# CHLRE_10g452350v5 (Uncharacterized protein), Chlamydomonas reinhardtii

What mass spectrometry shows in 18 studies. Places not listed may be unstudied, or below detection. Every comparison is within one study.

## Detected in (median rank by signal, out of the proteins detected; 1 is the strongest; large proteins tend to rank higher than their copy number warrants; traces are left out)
* cultured cells — rank 1100 of 2600 (15 studies, middle half 590 to 1300)

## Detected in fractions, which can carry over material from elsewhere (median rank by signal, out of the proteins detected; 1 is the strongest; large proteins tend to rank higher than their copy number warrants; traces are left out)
* cultured cells, thylakoid membranes — rank 150 of 1300 (1 study)
* cultured cells, thylakoids — rank 470 of 2200 (1 study)

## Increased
* very low CO2 (24 h) vs high CO2, in wild type, in Chlamydomonas reinhardtii CC-4349 cells grown photoautotrophically: 1.9× (n=6)

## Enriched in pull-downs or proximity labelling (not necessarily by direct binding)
* VIPP1-TurboID pull-down vs mCherry-TurboID, both after 2 mM H2O2 for 4 h, with added biotin, in streptavidin pull-downs of biotinylated proteins from Chlamydomonas reinhardtii UVM4 cells: 2.1× (n=3)